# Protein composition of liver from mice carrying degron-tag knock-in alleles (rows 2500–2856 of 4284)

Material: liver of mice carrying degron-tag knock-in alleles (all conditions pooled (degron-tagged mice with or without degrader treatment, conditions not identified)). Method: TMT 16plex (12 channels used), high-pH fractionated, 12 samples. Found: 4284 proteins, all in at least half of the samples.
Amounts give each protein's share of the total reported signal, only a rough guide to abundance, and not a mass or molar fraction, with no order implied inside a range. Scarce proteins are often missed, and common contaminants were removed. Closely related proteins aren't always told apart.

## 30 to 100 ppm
{"gene": "Abcb10", "description": "ATP-binding cassette sub-family B member 10, mitochondrial"}
{"gene": "Abcd2", "description": "ATP-binding cassette sub-family D member 2"}
{"gene": "Ablim1", "description": "Actin-binding LIM protein 1"}
{"gene": "Ablim3", "description": "Actin-binding LIM protein 3"}
{"gene": "Acp5", "description": "Tartrate-resistant acid phosphatase type 5"}
{"gene": "Acsl3", "description": "Fatty acid CoA ligase Acsl3"}
{"gene": "Actr10", "description": "Actin-related protein 10"}
{"gene": "Adck5", "description": "Uncharacterized aarF domain-containing protein kinase 5"}
{"gene": "Afg2a/Katnal2", "description": "ATPase family gene 2 protein homolog A"}
{"gene": "Ago2", "description": "Protein argonaute-2"}
{"gene": "AI182371", "description": "Expressed sequence AI182371"}
{"gene": "Akr1b8", "description": "Aldose reductase-related protein 2"}
{"gene": "Als2", "description": "Alsin"}
{"gene": "Ammecr1l/Ammecr1", "description": "AMMECR1-like protein"}
{"gene": "Anp32b", "description": "Acidic leucine-rich nuclear phosphoprotein 32 family member B"}
{"gene": "Apoc2", "description": "Apolipoprotein C-II"}
{"gene": "Aqp1", "description": "Aquaporin-1"}
{"gene": "Araf", "description": "Serine/threonine-protein kinase A-Raf"}
{"gene": "Arfgap1", "description": "ADP-ribosylation factor GTPase-activating protein 1"}
{"gene": "Arfip1", "description": "Arfaptin-1"}
{"gene": "Arhgef7/Arhgef6", "description": "Rho guanine nucleotide exchange factor 7"}
{"gene": "Arpp19", "description": "cAMP-regulated phosphoprotein 19"}
{"gene": "Ate1", "description": "Arginyl-tRNA--protein transferase 1"}
{"gene": "Atp6v1c1", "description": "V-type proton ATPase subunit C 1"}
{"gene": "Atp6v1f", "description": "V-type proton ATPase subunit F"}
{"gene": "Atxn10", "description": "Ataxin-10"}
{"gene": "Aup1", "description": "Lipid droplet-regulating VLDL assembly factor AUP1"}
{"gene": "Bag1", "description": "BAG family molecular chaperone regulator 1"}
{"gene": "Bag6", "description": "Large proline-rich protein BAG6"}
{"gene": "Bccip", "description": "BRCA2 and CDKN1A-interacting protein"}
{"gene": "Bcs1l", "description": "Mitochondrial chaperone BCS1"}
{"gene": "Bola2", "description": "BolA-like protein 2"}
{"gene": "Bzw2", "description": "eIF5-mimic protein 1"}
{"gene": "C6", "description": "Complement component C6"}
{"gene": "C9", "description": "Complement component C9"}
{"gene": "Ca14", "description": "Carbonic anhydrase 14"}
{"gene": "Cadm1", "description": "Cell adhesion molecule 1"}
{"gene": "Camp", "description": "Cathelicidin antimicrobial peptide"}
{"gene": "Casp7", "description": "Caspase-7"}
{"gene": "Cavin1", "description": "Caveolae-associated protein 1"}
{"gene": "Cavin2", "description": "Caveolae-associated protein 2"}
{"gene": "Ccar2", "description": "Cell cycle and apoptosis regulator protein 2"}
{"gene": "Ccz1", "description": "Vacuolar fusion protein CCZ1 homolog"}
{"gene": "Cd163", "description": "Scavenger receptor cysteine-rich type 1 protein M130"}
{"gene": "Cda", "description": "Cytidine deaminase"}
{"gene": "Cdk5", "description": "Cyclin-dependent kinase 5"}
{"gene": "Cds2", "description": "Phosphatidate cytidylyltransferase 2"}
{"gene": "Celf1", "description": "CUGBP Elav-like family member 1"}
{"gene": "Cept1", "description": "Choline/ethanolaminephosphotransferase 1"}
{"gene": "Cert1", "description": "Ceramide transfer protein"}
{"gene": "Chac2", "description": "Putative glutathione-specific gamma-glutamylcyclotransferase 2"}
{"gene": "Chchd4", "description": "Mitochondrial intermembrane space import and assembly protein 40"}
{"gene": "Chchd6", "description": "MICOS complex subunit Mic25"}
{"gene": "Chid1", "description": "Chitinase domain-containing protein 1"}
{"gene": "Chp1", "description": "Calcineurin B homologous protein 1"}
{"gene": "Ckap5", "description": "Cytoskeleton-associated protein 5"}
{"gene": "Clec16a", "description": "Protein CLEC16A"}
{"gene": "Cmc2", "description": "COX assembly mitochondrial protein 2 homolog"}
{"gene": "Cnn2", "description": "Calponin-2"}
{"gene": "Cnot1", "description": "CCR4-NOT transcription complex subunit 1"}
{"gene": "Col4a1", "description": "Collagen alpha-1(IV) chain"}
{"gene": "Cops7a", "description": "COP9 signalosome complex subunit 7a"}
{"gene": "Cops8", "description": "COP9 signalosome complex subunit 8"}
{"gene": "Coq4", "description": "Ubiquinone biosynthesis protein COQ4 homolog, mitochondrial"}
{"gene": "Cox19", "description": "Cytochrome c oxidase assembly protein COX19"}
{"gene": "Cpne1", "description": "Copine-1"}
{"gene": "Crip1", "description": "Cysteine-rich protein 1"}
{"gene": "Crk", "description": "Adapter molecule crk"}
{"gene": "Csnk2a2", "description": "Casein kinase II subunit alpha'"}
{"gene": "Cul4b", "description": "Cullin-4B"}
{"gene": "Cul5", "description": "Cullin-5"}
{"gene": "Cyp2b10", "description": "Cytochrome P450 2B10"}
{"gene": "Czib", "description": "CXXC motif containing zinc binding protein"}
{"gene": "Dctpp1", "description": "dCTP pyrophosphatase 1"}
{"gene": "Dcun1d1", "description": "DCN1-like protein 1"}
{"gene": "Ddah2", "description": "Putative hydrolase DDAH2"}
{"gene": "Deptor", "description": "DEP domain-containing mTOR-interacting protein"}
{"gene": "Dnajb6/Dnajb7", "description": "DnaJ homolog subfamily B member 6"}
{"gene": "Dnajc19", "description": "Mitochondrial import inner membrane translocase subunit TIM14"}
{"gene": "Dpm3", "description": "Dolichol-phosphate mannosyltransferase subunit 3"}
{"gene": "Dpy30", "description": "Protein dpy-30 homolog"}
{"gene": "Dtnb/Dtna", "description": "Dystrobrevin beta"}
{"gene": "Dync1i2", "description": "Cytoplasmic dynein 1 intermediate chain 2"}
{"gene": "Ebp", "description": "3-beta-hydroxysteroid-Delta(8),Delta(7)-isomerase"}
{"gene": "Ecsit", "description": "Evolutionarily conserved signaling intermediate in Toll pathway, mitochondrial"}
{"gene": "Edc4", "description": "Enhancer of mRNA-decapping protein 4"}
{"gene": "Edf1", "description": "Endothelial differentiation-related factor 1"}
{"gene": "Eif2b2", "description": "Translation initiation factor eIF2B subunit beta"}
{"gene": "Eloa", "description": "Elongin-A"}
{"gene": "Emc8", "description": "ER membrane protein complex subunit 8"}
{"gene": "Emilin1", "description": "EMILIN-1"}
{"gene": "Eml4", "description": "Echinoderm microtubule-associated protein-like 4"}
{"gene": "Eng", "description": "Endoglin"}
{"gene": "Ergic3", "description": "Endoplasmic reticulum-Golgi intermediate compartment protein 3"}
{"gene": "Exosc7", "description": "Exosome complex exonuclease RRP42"}
{"gene": "F10", "description": "Coagulation factor X"}
{"gene": "Fam107b", "description": "Protein FAM107B"}
{"gene": "Fam83h", "description": "Protein FAM83H"}
{"gene": "Fam98a", "description": "Protein FAM98A"}
{"gene": "Fgf1", "description": "Fibroblast growth factor 1"}
{"gene": "Fhip2a", "description": "FHF complex subunit HOOK interacting protein 2A"}
{"gene": "Foxred1", "description": "FAD-dependent oxidoreductase domain-containing protein 1"}
{"gene": "Fuom", "description": "Fucose mutarotase"}
{"gene": "G6pc1", "description": "Glucose-6-phosphatase catalytic subunit 1"}
{"gene": "Gabarapl1", "description": "Gamma-aminobutyric acid receptor-associated protein-like 1"}
{"gene": "Galnt2", "description": "Polypeptide N-acetylgalactosaminyltransferase 2"}
{"gene": "Gapvd1", "description": "GTPase-activating protein and VPS9 domain-containing protein 1"}
{"gene": "Gbp2", "description": "Guanylate-binding protein 2"}
{"gene": "Gbp4", "description": "Guanylate-binding protein 4"}
{"gene": "Gcc2", "description": "GRIP and coiled-coil domain-containing protein 2"}
{"gene": "Gid8", "description": "Glucose-induced degradation protein 8 homolog"}
{"gene": "Gltpd2", "description": "Glycolipid transfer protein domain-containing protein 2"}
{"gene": "Gmpr2", "description": "GMP reductase 2"}
{"gene": "Golga5", "description": "Golgin subfamily A member 5"}
{"gene": "Golph3", "description": "Golgi phosphoprotein 3"}
{"gene": "Gopc", "description": "Golgi-associated PDZ and coiled-coil motif-containing protein"}
{"gene": "Gosr1", "description": "Golgi SNAP receptor complex member 1"}
{"gene": "Gsk3b", "description": "Glycogen synthase kinase-3 beta"}
{"gene": "Guk1", "description": "Guanylate kinase"}
{"gene": "Hars2", "description": "Histidine--tRNA ligase, mitochondrial"}
{"gene": "Hcfc1", "description": "Host cell factor 1"}
{"gene": "Hdhd2", "description": "Haloacid dehalogenase-like hydrolase domain-containing protein 2"}
{"gene": "Hexim1", "description": "Protein HEXIM1"}
{"gene": "Hm13", "description": "Signal peptide peptidase"}
{"gene": "Hook3", "description": "Protein Hook homolog 3"}
{"gene": "Ier3ip1", "description": "Immediate early response 3-interacting protein 1"}
{"gene": "Ifit1", "description": "Antiviral innate immune response effector IFIT1"}
{"gene": "Ighg1", "description": "Ig gamma-1 chain C region, membrane-bound form"}
{"gene": "Ighv1-31", "description": "Ig heavy chain V region AC38 205.12"}
{"gene": "Ik", "description": "Protein Red"}
{"gene": "Impa1", "description": "Inositol monophosphatase 1"}
{"gene": "Itfg1", "description": "T-cell immunomodulatory protein"}
{"gene": "Itih3", "description": "Inter-alpha-trypsin inhibitor heavy chain H3"}
{"gene": "Khdrbs1", "description": "KH domain-containing, RNA-binding, signal transduction-associated protein 1"}
{"gene": "Kif1c", "description": "Kinesin-like protein KIF1C"}
{"gene": "Kpna4", "description": "Importin subunit alpha-3"}
{"gene": "Lamc1", "description": "Laminin subunit gamma-1"}
{"gene": "Lamtor5", "description": "Ragulator complex protein LAMTOR5"}
{"gene": "Lancl1", "description": "Glutathione S-transferase LANCL1"}
{"gene": "Lars2", "description": "Probable leucine--tRNA ligase, mitochondrial"}
{"gene": "Lifr", "description": "Leukemia inhibitory factor receptor"}
{"gene": "Lims2", "description": "LIM and senescent cell antigen-like-containing domain protein 2"}
{"gene": "Lmo7", "description": "LIM domain only 7"}
{"gene": "Lrrc40", "description": "Leucine-rich repeat-containing protein 40"}
{"gene": "Lrrfip1", "description": "Leucine-rich repeat flightless-interacting protein 1"}
{"gene": "Lsm8", "description": "U6 snRNA-associated Sm-like protein LSm8"}
{"gene": "Lzic", "description": "Protein LZIC"}
{"gene": "M6pr", "description": "Cation-dependent mannose-6-phosphate receptor"}
{"gene": "Map2k2", "description": "Dual specificity mitogen-activated protein kinase kinase 2"}
{"gene": "Mapk3", "description": "Mitogen-activated protein kinase 3"}
{"gene": "Marcks", "description": "Myristoylated alanine-rich C-kinase substrate"}
{"gene": "Mbl2", "description": "Mannose-binding protein C"}
{"gene": "Mcu", "description": "Calcium uniporter protein, mitochondrial"}
{"gene": "Mettl27", "description": "Methyltransferase like 27"}
{"gene": "Mob1a/Mob1b", "description": "MOB kinase activator 1A"}
{"gene": "Mospd2", "description": "Motile sperm domain-containing protein 2"}
{"gene": "Mrpl19", "description": "Large ribosomal subunit protein bL19m"}
{"gene": "Mrpl27", "description": "Large ribosomal subunit protein bL27m"}
{"gene": "Mrpl32", "description": "Large ribosomal subunit protein bL32m"}
{"gene": "Mrpl4", "description": "Large ribosomal subunit protein uL4m"}
{"gene": "Mrpl41", "description": "Large ribosomal subunit protein mL41"}
{"gene": "Mrpl49", "description": "Large ribosomal subunit protein mL49"}
{"gene": "Mrpl54", "description": "Large ribosomal subunit protein mL54"}
{"gene": "Mrpl57", "description": "Large ribosomal subunit protein mL63"}
{"gene": "Mrpl58", "description": "Large ribosomal subunit protein mL62"}
{"gene": "Mrps30", "description": "Large ribosomal subunit protein mL65"}
{"gene": "Mrps31", "description": "Small ribosomal subunit protein mS31"}
{"gene": "Mrps34", "description": "Small ribosomal subunit protein mS34"}
{"gene": "Mtor", "description": "Serine/threonine-protein kinase mTOR"}
{"gene": "Mtrex", "description": "Exosome RNA helicase MTR4"}
{"gene": "Mvd", "description": "Diphosphomevalonate decarboxylase"}
{"gene": "Mycbp", "description": "c-Myc-binding protein"}
{"gene": "Myl1/Myl3", "description": "Myosin light chain 1/3, skeletal muscle isoform"}
{"gene": "Naa35", "description": "N-alpha-acetyltransferase 35, NatC auxiliary subunit"}
{"gene": "Naaladl2", "description": "N-acetylated alpha-linked acidic dipeptidase-like 2"}
{"gene": "Nagk", "description": "N-acetyl-D-glucosamine kinase"}
{"gene": "Ncbp1", "description": "Nuclear cap-binding protein subunit 1"}
{"gene": "Nckap1", "description": "Nck-associated protein 1"}
{"gene": "Ndufaf4", "description": "NADH dehydrogenase [ubiquinone] 1 alpha subcomplex assembly factor 4"}
{"gene": "Ndufc2", "description": "NADH dehydrogenase [ubiquinone] 1 subunit C2"}
{"gene": "Nelfe", "description": "Negative elongation factor E"}
{"gene": "Nfia", "description": "Nuclear factor 1 A-type"}
{"gene": "Nfix", "description": "Nuclear factor 1 X-type"}
{"gene": "Nfxl1", "description": "Nuclear transcription factor, X-box binding-like 1"}
{"gene": "Ngly1", "description": "Peptide-N(4)-(N-acetyl-beta-glucosaminyl)asparagine amidase"}
{"gene": "Ngp", "description": "Neutrophilic granule protein"}
{"gene": "Nisch", "description": "Nischarin"}
{"gene": "Nlrx1", "description": "NLR family member X1"}
{"gene": "Nmi", "description": "N-myc-interactor"}
{"gene": "Nmnat1", "description": "Nicotinamide/nicotinic acid mononucleotide adenylyltransferase 1"}
{"gene": "Nnmt", "description": "Nicotinamide N-methyltransferase"}
{"gene": "Nop2", "description": "28S rRNA (cytosine-C(5))-methyltransferase"}
{"gene": "Nt5dc1", "description": "5'-nucleotidase domain-containing protein 1"}
{"gene": "Nudt5", "description": "ADP-sugar pyrophosphatase"}
{"gene": "Nufip2", "description": "FMR1-interacting protein NUFIP2"}
{"gene": "Nup153", "description": "Nuclear pore complex protein Nup153"}
{"gene": "Nup214", "description": "Nuclear pore complex protein Nup214"}
{"gene": "Nxf1", "description": "Nuclear RNA export factor 1"}
{"gene": "Optn", "description": "Optineurin"}
{"gene": "Oxsr1", "description": "Serine/threonine-protein kinase OSR1"}
{"gene": "Papss1", "description": "Bifunctional 3'-phosphoadenosine 5'-phosphosulfate synthase 1"}
{"gene": "Parn", "description": "Poly(A)-specific ribonuclease PARN"}
{"gene": "Parp3", "description": "Protein mono-ADP-ribosyltransferase PARP3"}
{"gene": "Parp4", "description": "Protein mono-ADP-ribosyltransferase PARP4"}
{"gene": "Pdp2", "description": "[Pyruvate dehydrogenase [acetyl-transferring]]-phosphatase 2, mitochondrial"}
{"gene": "Pea15", "description": "Astrocytic phosphoprotein PEA-15"}
{"gene": "Pef1", "description": "Peflin"}
{"gene": "Pelo", "description": "Protein pelota homolog"}
{"gene": "Pex6", "description": "Peroxisomal ATPase PEX6"}
{"gene": "Pfkm", "description": "ATP-dependent 6-phosphofructokinase, muscle type"}
{"gene": "Pgpep1", "description": "Pyroglutamyl-peptidase 1"}
{"gene": "Pi4ka", "description": "Phosphatidylinositol 4-kinase alpha"}
{"gene": "Pid1", "description": "PTB-containing, cubilin and LRP1-interacting protein"}
{"gene": "Pik3r1", "description": "Phosphatidylinositol 3-kinase regulatory subunit alpha"}
{"gene": "Plcg1", "description": "1-phosphatidylinositol 4,5-bisphosphate phosphodiesterase gamma-1"}
{"gene": "Plrg1", "description": "Pleiotropic regulator 1"}
{"gene": "Ppfibp2", "description": "Liprin-beta-2"}
{"gene": "Ppil1", "description": "Peptidyl-prolyl cis-trans isomerase-like 1"}
{"gene": "Ppp1cc", "description": "Serine/threonine-protein phosphatase PP1-gamma catalytic subunit"}
{"gene": "Ppp1r11", "description": "E3 ubiquitin-protein ligase PPP1R11"}
{"gene": "Ppp1r12a", "description": "Protein phosphatase 1 regulatory subunit 12A"}
{"gene": "Ppp2r5a", "description": "Serine/threonine-protein phosphatase 2A 56 kDa regulatory subunit alpha isoform"}
{"gene": "Ppp6r1", "description": "Serine/threonine-protein phosphatase 6 regulatory subunit 1"}
{"gene": "Prcp", "description": "Lysosomal Pro-X carboxypeptidase"}
{"gene": "Prkar1a", "description": "cAMP-dependent protein kinase type I-alpha regulatory subunit"}
{"gene": "Prkra", "description": "Interferon-inducible double-stranded RNA-dependent protein kinase activator A"}
{"gene": "Prpf31", "description": "U4/U6 small nuclear ribonucleoprotein Prp31"}
{"gene": "Prpsap2", "description": "Phosphoribosyl pyrophosphate synthase-associated protein 2"}
{"gene": "Ptdss1", "description": "Phosphatidylserine synthase 1"}
{"gene": "Ptgr1", "description": "Prostaglandin reductase 1"}
{"gene": "Ptpmt1", "description": "Phosphatidylglycerophosphatase and protein-tyrosine phosphatase 1"}
{"gene": "Pusl1", "description": "tRNA pseudouridine synthase-like 1"}
{"gene": "Pwp2", "description": "Periodic tryptophan protein 2 homolog"}
{"gene": "Pyroxd2", "description": "Pyridine nucleotide-disulfide oxidoreductase domain-containing protein 2"}
{"gene": "Rab5b", "description": "Ras-related protein Rab-5B"}
{"gene": "Rab9a", "description": "Ras-related protein Rab-9A"}
{"gene": "Rabac1", "description": "Prenylated Rab acceptor protein 1"}
{"gene": "Raph1", "description": "Ras association (RalGDS/AF-6) and pleckstrin homology domains 1"}
{"gene": "Rbbp7", "description": "Histone-binding protein RBBP7"}
{"gene": "Rbks", "description": "Ribokinase"}
{"gene": "Rbm14", "description": "RNA-binding protein 14"}
{"gene": "Rbm25", "description": "RNA-binding protein 25"}
{"gene": "Rbm28", "description": "RNA-binding protein 28"}
{"gene": "Rbm3", "description": "RNA-binding protein 3"}
{"gene": "Rbm42", "description": "RNA-binding protein 42"}
{"gene": "Rbm4b/Rbm4", "description": "RNA-binding protein 4B"}
{"gene": "Rcn1", "description": "Reticulocalbin-1"}
{"gene": "Rcn2", "description": "Reticulocalbin-2"}
{"gene": "Rdh10", "description": "Retinol dehydrogenase 10"}
{"gene": "Rexo2", "description": "Oligoribonuclease, mitochondrial"}
{"gene": "Rhot1", "description": "Mitochondrial Rho GTPase 1"}
{"gene": "Rnase4", "description": "Ribonuclease 4"}
{"gene": "Rock2", "description": "Rho-associated protein kinase 2"}
{"gene": "Rpap3", "description": "RNA polymerase II-associated protein 3"}
{"gene": "Rprd1b", "description": "Regulation of nuclear pre-mRNA domain-containing protein 1B"}
{"gene": "Rps23", "description": "Small ribosomal subunit protein uS12"}
{"gene": "Rps29", "description": "Small ribosomal subunit protein uS14"}
{"gene": "Rps6ka1", "description": "Ribosomal protein S6 kinase alpha-1"}
{"gene": "Rps6ka3", "description": "Ribosomal protein S6 kinase alpha-3"}
{"gene": "Rraga/Rragb", "description": "Ras-related GTP-binding protein A"}
{"gene": "Rras", "description": "Ras-related protein R-Ras"}
{"gene": "S100a8", "description": "Protein S100-A8"}
{"gene": "Saa1", "description": "Serum amyloid A-1 protein"}
{"gene": "Sar1a", "description": "Small COPII coat GTPase SAR1A"}
{"gene": "Scamp1", "description": "Secretory carrier-associated membrane protein 1"}
{"gene": "Scarb2", "description": "Lysosome membrane protein 2"}
{"gene": "Scyl2", "description": "SCY1-like protein 2"}
{"gene": "Sdhaf2", "description": "Succinate dehydrogenase assembly factor 2, mitochondrial"}
{"gene": "Sdhd", "description": "Succinate dehydrogenase [ubiquinone] cytochrome b small subunit, mitochondrial"}
{"gene": "Sec11a", "description": "Signal peptidase complex catalytic subunit SEC11A"}
{"gene": "Sec62", "description": "Translocation protein SEC62"}
{"gene": "Sepsecs", "description": "O-phosphoseryl-tRNA(Sec) selenium transferase"}
{"gene": "Septin4", "description": "Septin-4"}
{"gene": "Serpina6", "description": "Corticosteroid-binding globulin"}
{"gene": "Serpinf1", "description": "Pigment epithelium-derived factor"}
{"gene": "Sh3d19", "description": "SH3 domain-containing protein 19"}
{"gene": "Skic2", "description": "Superkiller complex protein 2"}
{"gene": "Skic3", "description": "Superkiller complex protein 3"}
{"gene": "Slc10a1", "description": "Hepatic sodium/bile acid cotransporter"}
{"gene": "Slc16a1", "description": "Monocarboxylate transporter 1"}
{"gene": "Slc25a45", "description": "Solute carrier family 25 member 45"}
{"gene": "Slc27a4", "description": "Long-chain fatty acid transport protein 4"}
{"gene": "Slc39a14", "description": "Metal cation symporter ZIP14"}
{"gene": "Slk", "description": "STE20-like serine/threonine-protein kinase"}
{"gene": "Smpd2", "description": "Sphingomyelin phosphodiesterase 2"}
{"gene": "Sos1", "description": "Son of sevenless homolog 1"}
{"gene": "Spart", "description": "Spartin"}
{"gene": "Srek1", "description": "Splicing regulatory glutamine/lysine-rich protein 1"}
{"gene": "Srsf10", "description": "Serine/arginine-rich splicing factor 10"}
{"gene": "Srsf3", "description": "Serine/arginine-rich splicing factor 3"}
{"gene": "Srsf9", "description": "Serine/arginine-rich splicing factor 9"}
{"gene": "Ssu72", "description": "RNA polymerase II subunit A C-terminal domain phosphatase SSU72"}
{"gene": "Stam", "description": "Signal transducing adapter molecule 1"}
{"gene": "Strn", "description": "Striatin"}
{"gene": "Stt3b", "description": "Dolichyl-diphosphooligosaccharide--protein glycosyltransferase subunit STT3B"}
{"gene": "Stx4", "description": "Syntaxin-4"}
{"gene": "Stx8", "description": "Syntaxin-8"}
{"gene": "Sumo3/Sumo2", "description": "Small ubiquitin-related modifier 3"}
{"gene": "Sun2", "description": "SUN domain-containing protein 2"}
{"gene": "Surf1", "description": "Surfeit locus protein 1"}
{"gene": "Susd2", "description": "Sushi domain-containing protein 2"}
{"gene": "Tango2", "description": "Transport and Golgi organization 2 homolog"}
{"gene": "Tap1", "description": "Antigen peptide transporter 1"}
{"gene": "Tap2", "description": "Antigen peptide transporter 2"}
{"gene": "Tapt1", "description": "Transmembrane anterior posterior transformation protein 1"}
{"gene": "Tbc1d17", "description": "TBC1 domain family member 17"}
{"gene": "Tbrg4", "description": "FAST kinase domain-containing protein 4"}
{"gene": "Tcea3", "description": "Transcription elongation factor A protein 3"}
{"gene": "Tinagl1", "description": "Tubulointerstitial nephritis antigen-like"}
{"gene": "Tjp3", "description": "Tight junction protein ZO-3"}
{"gene": "Tm7sf2", "description": "Delta(14)-sterol reductase TM7SF2"}
{"gene": "Tmbim6", "description": "Bax inhibitor 1"}
{"gene": "Tmem135", "description": "Transmembrane protein 135"}
{"gene": "Tmem254", "description": "Transmembrane protein 254"}
{"gene": "Tmem33", "description": "Transmembrane protein 33"}
{"gene": "Tollip", "description": "Toll-interacting protein"}
{"gene": "Tomm22", "description": "Mitochondrial import receptor subunit TOM22 homolog"}
{"gene": "Tor1aip1", "description": "Torsin-1A-interacting protein 1"}
{"gene": "Tpm3", "description": "Tropomyosin alpha-3 chain"}
{"gene": "Tradd", "description": "Tumor necrosis factor receptor type 1-associated DEATH domain protein"}
{"gene": "Trappc3", "description": "Trafficking protein particle complex subunit 3"}
{"gene": "Trappc8", "description": "Trafficking protein particle complex 8"}
{"gene": "Triap1", "description": "TP53-regulated inhibitor of apoptosis 1"}
{"gene": "Trim14", "description": "Tripartite motif-containing protein 14"}
{"gene": "Triobp", "description": "TRIO and F-actin-binding protein"}
{"gene": "Trmt112", "description": "Multifunctional methyltransferase subunit TRM112-like protein"}
{"gene": "Tsc22d1", "description": "TSC22 domain family protein 1"}
{"gene": "Tsg101", "description": "Tumor susceptibility gene 101 protein"}
{"gene": "Tstd1", "description": "Thiosulfate sulfurtransferase (rhodanese)-like domain containing 1"}
{"gene": "Tstd3", "description": "Thiosulfate sulfurtransferase/rhodanese-like domain-containing protein 3"}
{"gene": "Ttc7a", "description": "Tetratricopeptide repeat protein 7A"}
{"gene": "Uba3", "description": "NEDD8-activating enzyme E1 catalytic subunit"}
{"gene": "Uba7", "description": "Ubiquitin-like modifier-activating enzyme 7"}
{"gene": "Ube2d3/Ube2d2", "description": "Ubiquitin-conjugating enzyme E2 D3"}
{"gene": "Ube2g1", "description": "Ubiquitin-conjugating enzyme E2 G1"}
{"gene": "Ube2i", "description": "SUMO-conjugating enzyme UBC9"}
{"gene": "Ublcp1", "description": "Ubiquitin-like domain-containing CTD phosphatase 1"}
{"gene": "Unc45a", "description": "Protein unc-45 homolog A"}
{"gene": "Vkorc1l1", "description": "Vitamin K epoxide reductase complex subunit 1-like protein 1"}
{"gene": "Vps18", "description": "Vacuolar protein sorting-associated protein 18 homolog"}
{"gene": "Vps26c", "description": "Vacuolar protein sorting-associated protein 26C"}
{"gene": "Vps52", "description": "Vacuolar protein sorting-associated protein 52 homolog"}
{"gene": "Vps53", "description": "Vacuolar protein sorting-associated protein 53 homolog"}
{"gene": "Wasf2", "description": "Actin-binding protein WASF2"}
{"gene": "Wrnip1", "description": "ATPase WRNIP1"}
{"gene": "Xrcc5", "description": "X-ray repair cross-complementing protein 5"}
{"gene": "Ythdf3", "description": "YTH domain-containing family protein 3"}
{"gene": "Zbtb20", "description": "Zinc finger and BTB domain-containing protein 20"}
{"gene": "Zbtb8os", "description": "Protein archease"}
{"gene": "Zc3h18", "description": "Zinc finger CCCH domain-containing protein 18"}
{"gene": "Zcchc24", "description": "Zinc finger CCHC domain-containing protein 24"}
{"gene": "Zfr", "description": "Zinc finger RNA-binding protein"}
{"gene": "Zfyve1", "description": "Zinc finger FYVE domain-containing protein 1"}
{"gene": "Znf622", "description": "Cytoplasmic 60S subunit biogenesis factor ZNF622"}
{"gene": "Znfx1", "description": "NFX1-type zinc finger-containing protein 1"}
{"gene": "Zpr1", "description": "Zinc finger protein ZPR1"}
{"gene": "Zyx", "description": "Zyxin"}